# Gallus gallus FUT11, GDP-fucose protein O-fucosyltransferase 4

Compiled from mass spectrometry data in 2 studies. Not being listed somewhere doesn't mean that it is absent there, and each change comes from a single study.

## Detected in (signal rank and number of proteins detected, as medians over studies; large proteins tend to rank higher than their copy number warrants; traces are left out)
  chondrogenic micromass culture  no. 3200 of 5900 (1 study)

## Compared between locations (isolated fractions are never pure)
  migrasomes (collagen) vs cell body [Gallus gallus embryo cells]: 2.4x higher (n=3)
  migrasomes (trypsin) vs cell body [Gallus gallus embryo cells]: 2.5x higher (n=2)